**APZ42_021978 – Tetraspanin in Daphnia magna [A0A164W6N8]**

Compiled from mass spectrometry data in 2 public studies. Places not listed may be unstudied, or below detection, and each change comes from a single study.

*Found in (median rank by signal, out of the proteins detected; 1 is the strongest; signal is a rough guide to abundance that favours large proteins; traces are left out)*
- gut — rank 1100 of 5000 (1 study)
- whole body — rank 1300 of 4400 (1 study)
- whole organism — rank 1100 of 2300 (1 study)